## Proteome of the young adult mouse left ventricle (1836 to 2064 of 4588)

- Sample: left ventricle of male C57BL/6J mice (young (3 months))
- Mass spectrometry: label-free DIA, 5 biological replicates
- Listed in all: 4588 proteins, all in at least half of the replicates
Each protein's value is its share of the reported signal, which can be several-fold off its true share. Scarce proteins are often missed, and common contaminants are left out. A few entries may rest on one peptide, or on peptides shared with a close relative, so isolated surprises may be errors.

1836. Snrpg – Small nuclear ribonucleoprotein G	21 ppm
1837. Erh – Enhancer of rudimentary homolog	21 ppm
1838. Sirt2 – NAD-dependent protein deacetylase sirtuin-2	21 ppm
1839. Gatb – Glutamyl-tRNA(Gln) amidotransferase subunit B, mitochondrial	21 ppm
1840. Rpl23a – Large ribosomal subunit protein uL23	21 ppm
1841. Qrsl1 – Glutamyl-tRNA(Gln) amidotransferase subunit A, mitochondrial	21 ppm
1842. Sf3b1 – Splicing factor 3B subunit 1	21 ppm
1843. P03987 – Ig gamma-3 chain C region	20 ppm
1844. P06330 – Ig heavy chain V region AC38 205.12	20 ppm, detected in 4 of 5
1845. Csrp1 – Cysteine and glycine-rich protein 1	20 ppm
1846. Arpc1b – Actin-related protein 2/3 complex subunit 1B	20 ppm
1847. Cops5 – COP9 signalosome complex subunit 5	20 ppm
1848. Emilin1 – EMILIN-1	20 ppm
1849. Lactb2 – Endoribonuclease LACTB2	20 ppm
1850. Numa1 – Nuclear mitotic apparatus protein 1	20 ppm
1851. Mydgf – Myeloid-derived growth factor	20 ppm
1852. Ppt1 – Palmitoyl-protein thioesterase 1	20 ppm
1853. Hnrnpul2 – Heterogeneous nuclear ribonucleoprotein U-like protein 2	20 ppm
1854. Nop56 – Nucleolar protein 56	20 ppm
1855. Copg1 – Coatomer subunit gamma-1	20 ppm
1856. Czib – CXXC motif containing zinc binding protein	20 ppm
1857. Trmt10c – tRNA methyltransferase 10 homolog C	20 ppm
1858. Mrps26 – Small ribosomal subunit protein mS26	20 ppm
1859. Sephs2 – Selenide, water dikinase 2	20 ppm, detected in 4 of 5
1860. Clu – Clusterin	20 ppm
1861. Rars2 – Probable arginine--tRNA ligase, mitochondrial	20 ppm
1862. Lrp1 – Prolow-density lipoprotein receptor-related protein 1	20 ppm
1863. Lemd2 – LEM domain-containing protein 2	20 ppm
1864. Ppic – Peptidyl-prolyl cis-trans isomerase C	20 ppm
1865. Serbp1 – SERPINE1 mRNA-binding protein 1	20 ppm
1866. Ifitm3 – Interferon-induced transmembrane protein 3	20 ppm
1867. Cyrib – CYFIP-related Rac1 interactor B	20 ppm
1868. Htatip2 – Protein HTATIP2	20 ppm
1869. Smpd1 – Sphingomyelin phosphodiesterase	20 ppm
1870. Creld1 – Protein disulfide isomerase Creld1	20 ppm
1871. Mapre2 – Microtubule-associated protein RP/EB family member 2	20 ppm
1872. Dhx15 – ATP-dependent RNA helicase DHX15	20 ppm
1873. Ssb – Lupus La protein homolog	20 ppm
1874. Emc8 – ER membrane protein complex subunit 8	20 ppm
1875. Adck1 – AarF domain-containing protein kinase 1	20 ppm
1876. Trak1 – Trafficking kinesin-binding protein 1	20 ppm
1877. Obsl1 – Obscurin-like protein 1	20 ppm
1878. Trappc5 – Trafficking protein particle complex subunit 5	20 ppm
1879. Mrps15 – Small ribosomal subunit protein uS15m	20 ppm
1880. Lrrc57 – Leucine-rich repeat-containing protein 57	20 ppm
1881. Clpx – ATP-dependent clpX-like chaperone, mitochondrial	20 ppm
1882. Aspn – Asporin	19 ppm
1883. Oxa1l – Mitochondrial inner membrane protein OXA1L	19 ppm
1884. Cpsf6 – Cleavage and polyadenylation specificity factor subunit 6	19 ppm
1885. Miga2 – Mitoguardin 2	19 ppm
1886. Foxred1 – FAD-dependent oxidoreductase domain-containing protein 1	19 ppm
1887. Afdn – Afadin	19 ppm
1888. Vars2 – Valine--tRNA ligase, mitochondrial	19 ppm
1889. Rfk – Riboflavin kinase	19 ppm, detected in 4 of 5
1890. Col4a1 – Collagen alpha-1(IV) chain	19 ppm
1891. Gphn – Gephyrin	19 ppm
1892. Aarsd1 – Alanyl-tRNA editing protein Aarsd1	19 ppm
1893. Dnajb2 – DnaJ homolog subfamily B member 2	19 ppm
1894. Rbm8a – RNA-binding protein 8A	19 ppm
1895. Lzic – Protein LZIC	19 ppm
1896. Osbpl9 – Oxysterol-binding protein-related protein 9	19 ppm
1897. Sik3 – Serine/threonine-protein kinase SIK3	19 ppm
1898. Nherf2 – Na(+)/H(+) exchange regulatory cofactor NHE-RF2	19 ppm
1899. Abcd1 – ATP-binding cassette sub-family D member 1	19 ppm
1900. Tars3 – Threonine--tRNA ligase 2, cytoplasmic	19 ppm
1901. Atp2b1 – Plasma membrane calcium-transporting ATPase 1	19 ppm
1902. Lamtor1 – Ragulator complex protein LAMTOR1	19 ppm
1903. Pars2 – Probable proline--tRNA ligase, mitochondrial	19 ppm
1904. Cttn – Src substrate cortactin	19 ppm
1905. Lmf1 – Lipase maturation factor 1	19 ppm
1906. Top2b – DNA topoisomerase 2-beta	19 ppm
1907. Sh3glb2 – Endophilin-B2	19 ppm
1908. Mrpl21 – Large ribosomal subunit protein bL21m	19 ppm
1909. Copg2 – Coatomer subunit gamma-2	19 ppm
1910. Arl2 – ADP-ribosylation factor-like protein 2	19 ppm
1911. Ncstn – Nicastrin	19 ppm
1912. Acy1 – Aminoacylase-1	19 ppm
1913. Cavin3 – Caveolae-associated protein 3	19 ppm
1914. Lrrfip2 – Leucine-rich repeat flightless-interacting protein 2	19 ppm
1915. Sntb2 – Beta-2-syntrophin	19 ppm
1916. Srpra – Signal recognition particle receptor subunit alpha	19 ppm
1917. Ube2r2 – Ubiquitin-conjugating enzyme E2 R2	19 ppm
1918. Pdia4 – Protein disulfide-isomerase A4	19 ppm
1919. Coro1a – Coronin-1A	19 ppm
1920. Epdr1 – Mammalian ependymin-related protein 1	19 ppm
1921. Hacd2 – Very-long-chain (3R)-3-hydroxyacyl-CoA dehydratase 2	19 ppm
1922. Cxadr – Coxsackievirus and adenovirus receptor homolog	19 ppm
1923. Thop1 – Thimet oligopeptidase	19 ppm
1924. Mfap4 – Microfibril-associated glycoprotein 4	19 ppm
1925. L3hypdh – Trans-L-3-hydroxyproline dehydratase	19 ppm
1926. Eif1ax – Eukaryotic translation initiation factor 1A, X-chromosomal	18 ppm
1927. Ptcd3 – Small ribosomal subunit protein mS39	18 ppm
1928. Sec23ip – SEC23-interacting protein	18 ppm
1929. Pabpn1 – Polyadenylate-binding protein 2	18 ppm
1930. Nrm – Nurim	18 ppm
1931. Pon1 – Serum paraoxonase/arylesterase 1	18 ppm
1932. Tjp1 – Tight junction protein 1	18 ppm
1933. Slc29a1 – Equilibrative nucleoside transporter 1	18 ppm
1934. Ppip5k2 – Inositol hexakisphosphate and diphosphoinositol-pentakisphosphate kinase 2	18 ppm
1935. Impdh2 – Inosine-5'-monophosphate dehydrogenase 2	18 ppm
1936. Stx8 – Syntaxin-8	18 ppm
1937. Nt5c – 5'(3')-deoxyribonucleotidase, cytosolic type	18 ppm
1938. Plxnb2 – Plexin-B2	18 ppm
1939. Coasy – Bifunctional coenzyme A synthase	18 ppm
1940. Hmgb1 – High mobility group protein B1	18 ppm
1941. Rock2 – Rho-associated protein kinase 2	18 ppm
1942. Rnf123 – E3 ubiquitin-protein ligase RNF123	18 ppm
1943. Mrpl23 – Large ribosomal subunit protein uL23m	18 ppm
1944. Ppp2r5c – Serine/threonine-protein phosphatase 2A 56 kDa regulatory subunit gamma isoform	18 ppm
1945. Commd3 – COMM domain-containing protein 3	18 ppm
1946. Ankrd1 – Ankyrin repeat domain-containing protein 1	18 ppm
1947. Serpina3m – Serine protease inhibitor A3M	18 ppm
1948. Adh1 – Alcohol dehydrogenase 1	18 ppm
1949. Tor1aip1 – Torsin-1A-interacting protein 1	18 ppm
1950. Inppl1 – Phosphatidylinositol 3,4,5-trisphosphate 5-phosphatase 2	18 ppm
1951. Wnk1 – Serine/threonine-protein kinase WNK1	18 ppm
1952. Tns2 – Tensin-2	18 ppm
1953. Hars2 – Histidine--tRNA ligase, mitochondrial	18 ppm
1954. Lipe – Hormone-sensitive lipase	18 ppm
1955. Cacna1c – Voltage-dependent L-type calcium channel subunit alpha-1C	18 ppm
1956. Cmas – N-acylneuraminate cytidylyltransferase	18 ppm
1957. Mob1b/Mob1a – MOB kinase activator 1B	18 ppm
1958. Cyp4b1 – Cytochrome P450 4B1	18 ppm
1959. Dync2i1 – Cytoplasmic dynein 2 intermediate chain 1	18 ppm, detected in 4 of 5
1960. Ubr4 – E3 ubiquitin-protein ligase UBR4	18 ppm
1961. Sbk2 – Serine/threonine-protein kinase SBK2	18 ppm
1962. Gstt1 – Glutathione S-transferase theta-1	18 ppm
1963. Gnao1 – Guanine nucleotide-binding protein G(o) subunit alpha	18 ppm
1964. Hnrnpul1 – Heterogeneous nuclear ribonucleoprotein U-like protein 1	18 ppm
1965. Tefm – Transcription elongation factor, mitochondrial	18 ppm
1966. Stat3 – Signal transducer and activator of transcription 3	18 ppm
1967. Eftud2 – 116 kDa U5 small nuclear ribonucleoprotein component	18 ppm
1968. Map2k4 – Dual specificity mitogen-activated protein kinase kinase 4	18 ppm
1969. Gtf2i – General transcription factor II-I	18 ppm
1970. Stoml2 – Stomatin-like protein 2, mitochondrial	18 ppm
1971. Flii – Protein flightless-1 homolog	18 ppm
1972. Lmod3 – Leiomodin-3	18 ppm
1973. Selenop – Selenoprotein P	18 ppm
1974. Cpa3 – Mast cell carboxypeptidase A	18 ppm
1975. Stub1 – E3 ubiquitin-protein ligase CHIP	18 ppm
1976. Blmh – Bleomycin hydrolase	18 ppm
1977. Sf3a2 – Splicing factor 3A subunit 2	18 ppm
1978. Vps13c – Intermembrane lipid transfer protein VPS13C	18 ppm
1979. P01723 – Ig lambda-1 chain V region	17 ppm
1980. Usp28 – Ubiquitin carboxyl-terminal hydrolase 28	17 ppm
1981. Stxbp3 – Syntaxin-binding protein 3	17 ppm
1982. Parvb – Beta-parvin	17 ppm
1983. Arhgap1 – Rho GTPase-activating protein 1	17 ppm
1984. Grb2 – Growth factor receptor-bound protein 2	17 ppm
1985. Fam234a – Protein FAM234A	17 ppm
1986. Srp9 – Signal recognition particle 9 kDa protein	17 ppm
1987. Ergic1 – Endoplasmic reticulum-Golgi intermediate compartment protein 1	17 ppm
1988. Srsf10 – Serine/arginine-rich splicing factor 10	17 ppm
1989. Itga1 – Integrin alpha-1	17 ppm
1990. Rbbp7 – Histone-binding protein RBBP7	17 ppm
1991. Rpl27 – Large ribosomal subunit protein eL27	17 ppm
1992. Bri3bp – BRI3-binding protein	17 ppm
1993. Neurl2 – Neuralized-like protein 2	17 ppm
1994. Pycard – Apoptosis-associated speck-like protein containing a CARD	17 ppm
1995. Stt3a – Dolichyl-diphosphooligosaccharide--protein glycosyltransferase subunit STT3A	17 ppm
1996. Pigs – GPI-anchor transamidase component PIGS	17 ppm
1997. Ubac1 – Ubiquitin-associated domain-containing protein 1	17 ppm
1998. Macf1 – Microtubule-actin cross-linking factor 1, isoforms 1/2/3/4	17 ppm
1999. Agpat1 – 1-acyl-sn-glycerol-3-phosphate acyltransferase alpha	17 ppm
2000. Kgd4 – Alpha-ketoglutarate dehydrogenase component 4	17 ppm
2001. Ubfd1 – Ubiquitin domain-containing protein UBFD1	17 ppm
2002. Pgm3 – Phosphoacetylglucosamine mutase	17 ppm
2003. Lyrm7 – Complex III assembly factor LYRM7	17 ppm
2004. Dctn4 – Dynactin subunit 4	17 ppm, detected in 4 of 5
2005. Hm13 – Signal peptide peptidase	17 ppm, detected in 4 of 5
2006. Hectd1 – E3 ubiquitin-protein ligase HECTD1	17 ppm
2007. Rpl19 – Large ribosomal subunit protein eL19	17 ppm
2008. Faf2 – FAS-associated factor 2	17 ppm
2009. Chchd6 – MICOS complex subunit Mic25	17 ppm
2010. Ddx17 – Probable ATP-dependent RNA helicase DDX17	17 ppm
2011. Tmed5 – Transmembrane emp24 domain-containing protein 5	17 ppm
2012. Emc1 – ER membrane protein complex subunit 1	17 ppm
2013. Ppp3r1 – Calcineurin subunit B type 1	17 ppm
2014. Mylk – Myosin light chain kinase, smooth muscle	17 ppm
2015. Scn5a – Sodium channel protein type 5 subunit alpha	17 ppm
2016. Dusp23 – Dual specificity protein phosphatase 23	17 ppm
2017. Ciapin1 – Anamorsin	17 ppm
2018. Babam2 – BRISC and BRCA1-A complex member 2	17 ppm
2019. Trmu – Mitochondrial tRNA-specific 2-thiouridylase 1	17 ppm
2020. H1-5 – Histone H1.5	17 ppm
2021. Flad1 – FAD synthase	17 ppm
2022. Picalm – Phosphatidylinositol-binding clathrin assembly protein	17 ppm
2023. Srp68 – Signal recognition particle subunit SRP68	17 ppm
2024. Snx6 – Sorting nexin-6	17 ppm
2025. Mfap2 – Microfibrillar-associated protein 2	17 ppm
2026. Plpp1 – Phospholipid phosphatase 1	17 ppm
2027. Kank3 – KN motif and ankyrin repeat domain-containing protein 3	17 ppm
2028. Cd38 – ADP-ribosyl cyclase/cyclic ADP-ribose hydrolase 1	17 ppm
2029. Xpo7 – Exportin-7	17 ppm
2030. Banf1 – Barrier-to-autointegration factor	17 ppm
2031. Tmem35a – Novel acetylcholine receptor chaperone	17 ppm
2032. Naga – Alpha-N-acetylgalactosaminidase	17 ppm
2033. Ckap5 – Cytoskeleton-associated protein 5	17 ppm
2034. Map1lc3b – Microtubule-associated protein 1 light chain 3 beta	17 ppm, detected in 4 of 5
2035. Tspan9 – Tetraspanin-9	17 ppm
2036. Nudcd2 – NudC domain-containing protein 2	17 ppm
2037. Ablim2 – Actin-binding LIM protein 2	17 ppm
2038. Gpx7 – Glutathione peroxidase 7	17 ppm
2039. Ppp5c – Serine/threonine-protein phosphatase 5	17 ppm
2040. Add3 – Gamma-adducin	17 ppm
2041. Cotl1 – Coactosin-like protein	16 ppm
2042. Rpl32 – Large ribosomal subunit protein eL32	16 ppm
2043. Plekhm2 – Pleckstrin homology domain-containing family M member 2	16 ppm
2044. Trappc1 – Trafficking protein particle complex subunit 1	16 ppm
2045. Cystm1 – Cysteine-rich and transmembrane domain-containing protein 1	16 ppm
2046. Enoph1 – Enolase-phosphatase E1	16 ppm
2047. Kpna4 – Importin subunit alpha-3	16 ppm
2048. Skt – Sickle tail protein	16 ppm
2049. Mrpl41 – Large ribosomal subunit protein mL41	16 ppm
2050. Slc25a46 – Mitochondrial outer membrane protein SLC25A46	16 ppm
2051. Metap2 – Methionine aminopeptidase 2	16 ppm
2052. Plbd1 – Phospholipase B-like 1	16 ppm
2053. Ccs – Copper chaperone for superoxide dismutase	16 ppm
2054. Actl6a – Actin-like protein 6A	16 ppm
2055. Shmt1 – Serine hydroxymethyltransferase, cytosolic	16 ppm
2056. Smpd2 – Sphingomyelin phosphodiesterase 2	16 ppm
2057. Mcpt4 – Mast cell protease 4	16 ppm
2058. Plscr3 – Phospholipid scramblase 3	16 ppm
2059. Capg – Macrophage-capping protein	16 ppm
2060. Psmg2 – Proteasome assembly chaperone 2	16 ppm
2061. Mob2 – MOB kinase activator 2	16 ppm
2062. Eif5b – Eukaryotic translation initiation factor 5B	16 ppm
2063. Cpne3 – Copine-3	16 ppm
2064. Tomm34 – Mitochondrial import receptor subunit TOM34	16 ppm